## Dtymk Thymidylate kinase in Mus musculus [P97930] (entries 1 to 157 of 315)

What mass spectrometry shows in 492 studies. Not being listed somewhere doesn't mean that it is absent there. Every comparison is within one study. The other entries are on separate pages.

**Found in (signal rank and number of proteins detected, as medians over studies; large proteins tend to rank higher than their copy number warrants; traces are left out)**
- N9 microglia | no. 440 of 6300 (1 study)
- hematopoietic progenitor cells | no. 700 of 6600 (1 study)
- pluripotent stem cells | no. 770 of 7000 (1 study)
- hepatoma cells | no. 900 of 8600 (1 study)
- sperm | no. 690 of 4200 (3 studies, 610 to 1000)
- hematopoietic stem cells | no. 760 of 4900 (2 studies, 680 to 850)
- embryonic stem cells | no. 790 of 4900 (26 studies, middle half 630 to 1100)
- thymus | no. 1000 of 7800 (3 studies, 690 to 1400)
- primary myoblasts | no. 900 of 6000 (1 study)
- pancreatic epithelial cells | no. 860 of 5400 (1 study)
- gastruloids | no. 840 of 5000 (1 study)
- reticulocytes | no. 530 of 2000 (1 study)
- round spermatids | no. 960 of 6100 (2 studies, 740 to 1200)
- LLC cells | no. 970 of 5500 (1 study)
- bone marrow inflammatory monocytes | no. 1100 of 6700 (1 study)
- femur | no. 1100 of 6200 (1 study)
- forearm bone | no. 1100 of 6400 (1 study)
- MH22a cells | no. 1100 of 6300 (1 study)
- pelvis | no. 1100 of 6100 (1 study)
- Th17 cells | no. 1200 of 6000 (1 study)
- spinal cord neural stem cells | no. 1100 of 5400 (1 study)
- ovary | no. 1300 of 6900 (2 studies, 1200 to 1400)
- cardiomyocytes | no. 1200 of 5800 (2 studies)
- AML12 cells | no. 1000 of 4100 (3 studies, 900 to 1200)
- Hoxb8 progenitor cells | no. 1100 of 4800 (1 study)
- neuroblastoma tumor | no. 1400 of 8200 (2 studies, 1100 to 1800)
- testis | no. 1100 of 5200 (9 studies, middle half 920 to 1300)
- germinal vesicle oocytes | no. 990 of 3800 (2 studies, 940 to 1000)
- anterior presomitic mesoderm | no. 1400 of 7500 (1 study)
- AML cells | no. 1200 of 5600 (1 study)
- bone marrow pro/pre-B cells | no. 1000 of 4200 (1 study)
- posterior presomitic mesoderm | no. 1400 of 7400 (1 study)
- blood progenitor cells | no. 1500 of 8300 (1 study)
- somites | no. 1400 of 7500 (1 study)
- Hepa 1-6 cells | no. 1300 of 6100 (2 studies, 1100 to 1500)
- calvaria | no. 1100 of 4600 (1 study)
- NSC-34 cells | no. 1300 of 6300 (1 study)
- gastric epithelial cells | no. 1100 of 4400 (1 study)
- B16 cells | no. 1300 of 5600 (1 study)
- blastocyst | no. 1100 of 4300 (4 studies, 890 to 1500)
- B16-F10 cells | no. 1500 of 7400 (1 study)
- preCFU-E bone marrow progenitors | no. 1200 of 4400 (1 study)
- lymph node T cells | no. 1500 of 7000 (1 study)
- bone marrow | no. 1200 of 4400 (4 studies, 1100 to 1700)
- T cells | no. 1400 of 6100 (3 studies, 1100 to 2100)
- preMegE bone marrow progenitors | no. 1200 of 4200 (1 study)
- leukemia stem cells | no. 1400 of 6100 (2 studies, 1200 to 1600)
- NIH-3T3 cells | no. 1300 of 4900 (5 studies, 920 to 2200)
- CD4+ T cells | no. 1600 of 7100 (7 studies, 1300 to 3200)
- embryo | no. 1400 of 5400 (2 studies, 1200 to 1500)
- small cell lung cancer cells | no. 1400 of 5700 (1 study)
- midbrain | no. 1400 of 5100 (1 study)
- head | no. 1500 of 5800 (1 study)
- cancer-associated fibroblasts | no. 1500 of 5500 (1 study)
- 4-cell embryo | no. 1100 of 3300 (2 studies, 870 to 1400)
- Hoxb8-FL cells | no. 1000 of 2600 (1 study)
- T-cell blasts | no. 1300 of 4100 (1 study)
- blood basophils | no. 1300 of 3700 (1 study)
- bone marrow neutrophils | no. 1300 of 4000 (3 studies, 1300 to 1400)
- cortex | no. 1400 of 4600 (2 studies, 1300 to 1500)
- NCU10K cells | no. 1300 of 3600 (1 study)
- 8-cell embryo | no. 1300 of 3900 (2 studies, 1300 to 1400)
- retinal progenitor cells | no. 1500 of 4700 (1 study)
- 1-cell embryo | no. 860 of 1500 (1 study)
- intestinal organoids | no. 1600 of 5300 (2 studies, 1200 to 2000)
- Y1 cells | no. 1300 of 3400 (1 study)
- Hoxb8-derived neutrophils | no. 1400 of 3900 (1 study)
- MIN6 cells | no. 2000 of 8300 (1 study)
- late 1-cell embryo | no. 1600 of 5200 (2 studies, 1600 to 1700)
- morula | no. 1300 of 3300 (3 studies, 850 to 1300)
- metaphase II oocytes | no. 910 of 1600 (1 study)
- late 2-cell embryo | no. 1600 of 5200 (2 studies, 1500 to 1800)
- GT1-7 cells | no. 1400 of 3700 (1 study)
- oocytes | no. 1400 of 3600 (4 studies, 1100 to 1700)
- fibroblasts | no. 1800 of 6400 (2 studies, 1400 to 2300)
- CGR8 cells | no. 1800 of 6000 (1 study)
- cortical thymic epithelial cells | no. 1300 of 2900 (1 study)
- activated CD4+ T cells | no. 1600 of 4600 (2 studies)
- MII oocytes | no. 1700 of 5200 (2 studies, 1500 to 1900)
- ML-1 cells | no. 2000 of 7000 (1 study)
- kidney tubules | no. 1900 of 6100 (2 studies, 1600 to 2100)
- neural stem cells | no. 1500 of 4000 (3 studies, 1100 to 1800)
- full-grown oocytes | no. 1500 of 3800 (2 studies, 1200 to 1800)
- lung neutrophils | no. 1500 of 4000 (2 studies, 1100 to 2000)
- pancreatic cancer organoids | no. 1700 of 5100 (1 study)
- cortical astrocytes | no. 2000 of 6500 (1 study)
- Ba/F3 cells | no. 1700 of 4900 (3 studies, 1300 to 2200)
- mini-oocytes | no. 1900 of 6000 (1 study)
- B cells | no. 1900 of 6000 (3 studies, 1900 to 2800)
- spermatocytes | no. 2100 of 7000 (1 study)
- right ventricle | no. 1800 of 4900 (3 studies, 1700 to 3200)
- neocortex | no. 1900 of 5100 (1 study)
- spinal cord stem cell cultures | no. 1800 of 4900 (1 study)
- spleen | no. 2100 of 6600 (11 studies, middle half 1400 to 2500)
- CD8+ T cells | no. 2200 of 6700 (12 studies, middle half 1700 to 2900)
- mIMCD-3 cells | no. 1900 of 5100 (2 studies, 1700 to 2100)
- tail tendon | no. 1300 of 2300 (1 study)
- RAW264.7 cells | no. 1900 of 5300 (3 studies, 1800 to 3300)
- forebrain | no. 2300 of 7600 (1 study)
- heart left ventricle | no. 1800 of 4600 (4 studies, 1500 to 3300)
- splenic red pulp macrophages | no. 2100 of 6400 (1 study)
- embryonic fibroblasts | no. 2100 of 6400 (20 studies, middle half 1800 to 2600)
- oocytes and preimplantation embryos | no. 1400 of 2600 (1 study)
- embryonic cerebral cortex | no. 2100 of 6200 (2 studies, 1600 to 2600)
- hepatocytes | no. 1900 of 4900 (4 studies, 1200 to 3600)
- soleus muscle | no. 1900 of 5000 (2 studies, 1100 to 2700)
- iKras PDAC cells | no. 2000 of 5100 (1 study)
- glomerulus | no. 2200 of 6100 (3 studies, 940 to 2900)
- preosteoclasts | no. 2100 of 5600 (1 study)
- Th2 cells | no. 2400 of 7200 (2 studies, 2200 to 2600)
- skeletal muscle | no. 2400 of 7500 (2 studies, 1600 to 3200)
- left atrium | no. 2100 of 5300 (2 studies, 1900 to 2200)
- epididymal white adipose tissue | no. 2100 of 5500 (4 studies, 1600 to 2200)
- nucleus accumbens | no. 2100 of 5400 (1 study)
- left ventricle | no. 2000 of 4800 (5 studies, 1200 to 3100)
- visceral adipose tissue | no. 2300 of 6300 (2 studies, 1900 to 2700)
- spleen T cells | no. 1600 of 3300 (1 study)
- 2-cell embryo | no. 1400 of 2200 (1 study)
- cytotoxic T cells | no. 2300 of 6600 (5 studies, 1700 to 2500)
- CLU177 cells | no. 1900 of 4100 (1 study)
- liver-recruited macrophages | no. 2000 of 4600 (1 study)
- muscle satellite cells | no. 1500 of 2700 (1 study)
- immortalized macrophages | no. 2000 of 4900 (1 study)
- hypothalamus | no. 2300 of 6200 (6 studies, 890 to 3200)
- MutuDC cells | no. 2300 of 6400 (1 study)
- reprogrammed hepatocytes | no. 1800 of 3800 (1 study)
- subcutaneous adipose tissue | no. 2300 of 6200 (2 studies, 1900 to 2700)
- embryo head | no. 2600 of 7400 (1 study)
- intestinal epithelial cells | no. 2500 of 7300 (1 study)
- colon (Mus musculus with Citrobacter rodentium) | no. 2100 of 4700 (1 study)
- right atrium | no. 2200 of 5500 (2 studies, 2000 to 2500)
- jejunum | no. 2200 of 5400 (3 studies, 1900 to 3400)
- bone marrow monocytes | no. 1900 of 4100 (1 study)
- activated splenocytes | no. 2200 of 5000 (1 study)
- kidney | no. 2300 of 5800 (19 studies, middle half 1600 to 2600)
- immortalized bone marrow-derived macrophages | no. 2300 of 5700 (2 studies, 1500 to 3100)
- prefrontal cortex | no. 2400 of 6200 (3 studies, 2200 to 3100)
- spermatogonia | no. 2400 of 5900 (2 studies, 1800 to 2900)
- C2C12 cells | no. 2400 of 6100 (2 studies, 2100 to 2700)
- lens | no. 1700 of 3100 (2 studies, 1300 to 2100)
- marginal zone B cells | no. 2200 of 4900 (1 study)
- splenic marginal zone B cells | no. 2200 of 4900 (1 study)
- thalamus | no. 2900 of 8800 (1 study)
- skin fibroblasts | no. 2300 of 5400 (1 study)
- colon epithelium (Mus musculus with Citrobacter rodentium) | no. 2500 of 6300 (1 study)
- lung tumor | no. 2300 of 5000 (2 studies, 1500 to 3000)
- adipose tissue | no. 2600 of 6500 (1 study)
- activated T cells | no. 1600 of 2300 (1 study)
- activated B cells | no. 2900 of 7800 (2 studies, 2400 to 3400)
- small intestine | no. 2700 of 6900 (1 study)
- pancreas | no. 2800 of 7400 (2 studies, 1800 to 3800)
- C2C12 myotubes | no. 2000 of 3800 (3 studies, 1800 to 2800)
- kidney medullary cells | no. 2100 of 4200 (1 study)
- tenocytes | no. 2600 of 6200 (1 study)
- heart | no. 2200 of 4600 (19 studies, middle half 1900 to 2500)
- BMA3.1A7 cells | no. 2500 of 5500 (1 study)
- cerebral cortex | no. 2700 of 6700 (8 studies, middle half 2500 to 2900)